START domain containing protein, putative (Tb927.10.2730) in Trypanosoma brucei

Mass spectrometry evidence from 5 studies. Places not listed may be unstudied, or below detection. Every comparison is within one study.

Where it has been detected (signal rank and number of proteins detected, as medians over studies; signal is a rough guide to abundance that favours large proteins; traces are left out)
- bloodstream form	rank 620 of 3900 (1 study)
- cultured cells	rank 730 of 3700 (4 studies, 510 to 820)

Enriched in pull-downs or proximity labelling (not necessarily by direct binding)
- streptavidin pull-downs from Trypanosoma brucei bloodstream forms | CARP3-BirA* proximity labelling vs control | quantified only in CARP3-BirA* (n=3)